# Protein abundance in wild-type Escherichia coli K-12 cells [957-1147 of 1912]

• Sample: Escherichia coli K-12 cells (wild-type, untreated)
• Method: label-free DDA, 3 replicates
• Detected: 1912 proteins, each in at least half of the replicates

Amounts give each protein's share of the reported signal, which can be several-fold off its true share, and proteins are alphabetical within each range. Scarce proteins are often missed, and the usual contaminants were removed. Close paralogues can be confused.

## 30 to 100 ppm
• alaA – Glutamate-pyruvate aminotransferase AlaA
• ansA – L-asparaginase 1
• araF – L-arabinose-binding periplasmic protein
• arcB – Aerobic respiration control sensor protein ArcB
• argH – Argininosuccinate lyase
• argI – Ornithine carbamoyltransferase subunit I
• argT – Lysine/arginine/ornithine-binding periplasmic protein
• aroA – 3-phosphoshikimate 1-carboxyvinyltransferase
• aroB – 3-dehydroquinate synthase
• artJ – ABC transporter arginine-binding protein 1
• asnA – Aspartate--ammonia ligase
• avtA – Valine--pyruvate aminotransferase
• bepA – Beta-barrel assembly-enhancing protease
• betB – Betaine aldehyde dehydrogenase
• bolA – DNA-binding transcriptional regulator BolA
• chrR – Quinone reductase
• clsA – Cardiolipin synthase A
• cmoA – Carboxy-S-adenosyl-L-methionine synthase
• coaA – Pantothenate kinase
• coaBC – Coenzyme A biosynthesis bifunctional protein CoaBC
• cydC – Glutathione/L-cysteine transport system ATP-binding/permease protein CydC
• cydD – Glutathione/L-cysteine transport system ATP-binding/permease protein CydD
• dapF – Diaminopimelate epimerase
• dhaL – PEP-dependent dihydroxyacetone kinase, ADP-binding subunit DhaL
• dsdA – D-serine dehydratase
• dtpA – Dipeptide and tripeptide permease A
• dusA – tRNA-dihydrouridine(20/20a) synthase
• epd – D-erythrose-4-phosphate dehydrogenase
• eptB – Kdo(2)-lipid A phosphoethanolamine 7''-transferase
• evgA – DNA-binding transcriptional activator EvgA
• exbB – Biopolymer transport protein ExbB
• exuR – Exu regulon transcriptional regulator
• fdoI – Formate dehydrogenase, cytochrome b556(fdo) subunit
• fdx – 2Fe-2S ferredoxin
• fkpB – FKBP-type 16 kDa peptidyl-prolyl cis-trans isomerase
• flgF – Flagellar basal-body rod protein FlgF
• flgI – Flagellar P-ring protein
• flhA – Flagellar biosynthesis protein FlhA
• fliS – Flagellar secretion chaperone FliS
• fliZ – Regulator of sigma S factor FliZ
• folP – Dihydropteroate synthase
• fpr – Flavodoxin/ferredoxin--NADP reductase
• ftsA – Cell division protein FtsA
• ftsN – Cell division protein FtsN
• ftsX – Cell division protein FtsX
• fucI – L-fucose isomerase
• galT – Galactose-1-phosphate uridylyltransferase
• garL – 5-keto-4-deoxy-D-glucarate aldolase
• ghxP – Guanine/hypoxanthine permease GhxP
• gloC – Hydroxyacylglutathione hydrolase GloC
• glpA – Anaerobic glycerol-3-phosphate dehydrogenase subunit A
• glpB – Anaerobic glycerol-3-phosphate dehydrogenase subunit B
• gntR – HTH-type transcriptional regulator GntR
• gph – Phosphoglycolate phosphatase
• gpmB – Probable phosphoglycerate mutase GpmB
• grxD – Glutaredoxin 4
• gss – Bifunctional glutathionylspermidine synthetase/amidase
• gutQ – Arabinose 5-phosphate isomerase GutQ
• hdeB – Acid stress chaperone HdeB
• hipA – Serine/threonine-protein kinase toxin HipA
• hisA – 1-(5-phosphoribosyl)-5-[(5-phosphoribosylamino)methylideneamino] imidazole-4-carboxamide isomerase
• hisC – Histidinol-phosphate aminotransferase
• hrpA – ATP-dependent RNA helicase HrpA
• hsdR – Type I restriction enzyme EcoKI endonuclease subunit
• hxpB – Hexitol phosphatase B
• hybO – Hydrogenase-2 small chain
• ispA – Farnesyl diphosphate synthase
• lacZ – Beta-galactosidase
• lexA – LexA repressor
• ligA – DNA ligase
• lolD – Lipoprotein-releasing system ATP-binding protein LolD
• malF – Maltose/maltodextrin transport system permease protein MalF
• mdoD – Glucans biosynthesis protein D
• mdtE – Multidrug resistance protein MdtE
• menI – 1,4-dihydroxy-2-naphthoyl-CoA hydrolase
• metL – Bifunctional aspartokinase/homoserine dehydrogenase 2
• miaA – tRNA dimethylallyltransferase
• minC – Septum site-determining protein MinC
• mmuM – Homocysteine S-methyltransferase
• mnmC – tRNA 5-methylaminomethyl-2-thiouridine biosynthesis bifunctional protein MnmC
• mnmE – tRNA modification GTPase MnmE
• moaC – Cyclic pyranopterin monophosphate synthase
• moaE – Molybdopterin synthase catalytic subunit
• modE – DNA-binding transcriptional dual regulator ModE
• motA – Motility protein A
• mrr – Type IV methyl-directed restriction enzyme EcoKMrr
• mscK – Mechanosensitive channel MscK
• mscL – Large-conductance mechanosensitive channel
• mscS – Small-conductance mechanosensitive channel
• mukE – Chromosome partition protein MukE
• murB – UDP-N-acetylenolpyruvoylglucosamine reductase
• murD – UDP-N-acetylmuramoylalanine--D-glutamate ligase
• murF – UDP-N-acetylmuramoyl-tripeptide--D-alanyl-D-alanine ligase
• murG – UDP-N-acetylglucosamine--N-acetylmuramyl-(pentapeptide) pyrophosphoryl-undecaprenol N-acetylglucosamine transferase
• murI – Glutamate racemase
• nadC – Nicotinate-nucleotide pyrophosphorylase [carboxylating]
• nagZ – Beta-hexosaminidase
• nanR – HTH-type transcriptional repressor NanR
• nfo – Endonuclease 4
• nrdD – Anaerobic ribonucleoside-triphosphate reductase
• nuoK – NADH-quinone oxidoreductase subunit K
• orn – Oligoribonuclease
• oxyR – DNA-binding transcriptional dual regulator OxyR
• pcnB – Poly(A) polymerase I
• pdxK – Pyridoxine/pyridoxal/pyridoxamine kinase
• pdxY – Pyridoxal kinase PdxY
• pgsA – CDP-diacylglycerol--glycerol-3-phosphate 3-phosphatidyltransferase
• phoU – Phosphate-specific transport system accessory protein PhoU
• pitA – Low-affinity inorganic phosphate transporter PitA
• plsC – 1-acyl-sn-glycerol-3-phosphate acyltransferase
• ppk – Polyphosphate kinase
• ppsR – Phosphoenolpyruvate synthase regulatory protein
• ppx – Exopolyphosphatase
• pqiC – Intermembrane transport lipoprotein PqiC
• prkB – Probable phosphoribulokinase
• proW – Glycine betaine/proline betaine transport system permease protein ProW
• proXp-y – Multifunctional Ser/Thr-tRNA deacylase ProXp-y
• psd – Phosphatidylserine decarboxylase proenzyme
• psuG – Pseudouridine-5'-phosphate glycosidase
• ptsP – Phosphoenolpyruvate-dependent phosphotransferase system
• purL – Phosphoribosylformylglycinamidine synthase
• queF – NADPH-dependent 7-cyano-7-deazaguanine reductase
• rapZ – RNase adapter protein RapZ
• rbsA – Ribose import ATP-binding protein RbsA
• rbsC – Ribose import permease protein RbsC
• rbsD – D-ribose pyranase
• rcsD – Phosphotransferase RcsD
• relA – GTP pyrophosphokinase
• rfbC – dTDP-4-dehydrorhamnose 3,5-epimerase
• rhlE – ATP-dependent RNA helicase RhlE
• ribF – Bifunctional riboflavin kinase/FMN adenylyltransferase
• rihC – Non-specific ribonucleoside hydrolase RihC
• rlmB – 23S rRNA (guanosine-2'-O-)-methyltransferase RlmB
• rlmE – Ribosomal RNA large subunit methyltransferase E
• rlmL – Ribosomal RNA large subunit methyltransferase K/L
• rluC – Ribosomal large subunit pseudouridine synthase C
• rng – Ribonuclease G
• rnlA – mRNA endoribonuclease toxin LS
• rnpA – Ribonuclease P protein component
• rpoN – RNA polymerase sigma-54 factor
• rsmB – Ribosomal RNA small subunit methyltransferase B
• rsmC – Ribosomal RNA small subunit methyltransferase C
• ruvB – Holliday junction branch migration complex subunit RuvB
• selB – Selenocysteine-specific elongation factor
• slmA – Nucleoid occlusion factor SlmA
• sppA – Protease 4
• talA – Transaldolase A
• tas – Protein tas
• tdk – Thymidine kinase
• tesA – Thioesterase 1/protease 1/lysophospholipase L1
• trmB – tRNA (guanine-N(7)-)-methyltransferase
• ttcA – tRNA-cytidine(32) 2-sulfurtransferase
• uacR – Putative uric acid sigma-54-dependent transcriptional regulator UacR
• ubiI – 2-octaprenylphenol hydroxylase
• uspD – Universal stress protein D
• wbbK – Putative glycosyltransferase WbbK
• wecG – UDP-N-acetyl-D-mannosaminuronic acid transferase
• wzzE – ECA polysaccharide chain length modulation protein
• xdhC – Putative xanthine dehydrogenase iron-sulfur-binding subunit XdhC
• xseA – Exodeoxyribonuclease 7 large subunit
• xylF – D-xylose-binding periplasmic protein
• yaaA – DNA-binding and peroxide stress resistance protein YaaA
• yagU – Inner membrane protein YagU
• yajD – Putative HNH nuclease YajD
• yajL – Protein/nucleic acid deglycase 3
• yajO – 1-deoxyxylulose-5-phosphate synthase YajO
• ybeL – Uncharacterized protein YbeL
• ybfF – Esterase YbfF
• ybhL – Inner membrane protein YbhL
• yccF – Inner membrane protein YccF
• yceD – Large ribosomal RNA subunit accumulation protein YceD
• yceI – Protein YceI
• ychN – Protein YchN
• yciT – Uncharacterized HTH-type transcriptional regulator YciT
• ydbK – Probable pyruvate-flavodoxin oxidoreductase
• ydcL – Uncharacterized lipoprotein YdcL
• yebY – Uncharacterized protein YebY
• yfcD – Uncharacterized Nudix hydrolase YfcD
• yfcH – Epimerase family protein YfcH
• yfdH – Prophage bactoprenol glucosyl transferase homolog
• yfeY – Uncharacterized protein YfeY
• ygdR – Uncharacterized lipoprotein YgdR
• yggN – Uncharacterized protein YggN
• yhbS – Uncharacterized N-acetyltransferase YhbS
• yheO – Uncharacterized protein YheO
• yhjJ – Protein YhjJ
• yigL – Pyridoxal phosphate phosphatase YigL
• yjcZ – Uncharacterized protein YjcZ
• yjeI – Uncharacterized protein YjeI
• ytfB – Cell division protein YtfB
• ytfP – Gamma-glutamylcyclotransferase family protein YtfP